Title: Smyd2, N-lysine methyltransferase SMYD2, Rattus norvegicus

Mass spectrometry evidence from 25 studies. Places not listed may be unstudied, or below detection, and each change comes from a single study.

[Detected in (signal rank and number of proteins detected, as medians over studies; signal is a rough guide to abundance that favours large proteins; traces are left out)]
right ventricle | no. 1400 of 5300 (1 study)
left ventricle | no. 1600 of 5400 (1 study)
heart ventricle | no. 1100 of 2100 (1 study)
heart left ventricle | no. 1600 of 3300 (4 studies, 1500 to 2100)
cardiomyocytes | no. 1900 of 4200 (2 studies, 1800 to 2000)
heart | no. 2100 of 4300 (8 studies, middle half 1600 to 2200)
INS-1 832/13 cells | no. 1900 of 3200 (1 study)
INS-1 cells | no. 2700 of 5000 (1 study)
RCS cells | no. 2300 of 3400 (1 study)
INS-1E cells | no. 5000 of 10000 (1 study)
left atrium | no. 3700 of 5600 (1 study)
right atrium | no. 3800 of 5700 (1 study)
primitive heart tube | no. 4200 of 7100 (1 study)
cultured neuronal cells | no. 4100 of 6300 (1 study)

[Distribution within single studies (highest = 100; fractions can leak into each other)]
right ventricle 100, left ventricle 75, left atrium 7, right atrium 4
fractions of INS-1E cells: cytoplasm 100, whole 36, membranes 7, nucleus 6

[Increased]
24 h after oleic acid vs before treatment, in lung tissue of rats: 1.5-fold (n=3)

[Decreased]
Tbx18 transduction vs GFP transduction, in neonatal rat ventricular myocytes in culture: 1.3-fold (n=5)
cryoapplication spinal cord injury site vs intact (15 h), in spinal cord of adult Sprague-Dawley rats: 2.6-fold (n=2)

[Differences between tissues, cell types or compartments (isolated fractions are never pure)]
cardiac fibroblasts vs cardiomyocytes, in Rattus norvegicus: 2-fold lower (n=3)
cytoplasm vs total lysate, in Rattus norvegicus INS-1E cells: 1.9-fold higher (n=3)
membrane fraction vs total lysate, in Rattus norvegicus INS-1E cells: 5.9-fold lower (n=3)
nucleus vs total lysate, in Rattus norvegicus INS-1E cells: 5.3-fold lower (n=3)
left atrium vs left ventricle, in heart tissue of rats: 9.8-fold lower (n=3)
right atrium vs right ventricle, in heart tissue of rats: 14-fold lower (n=3)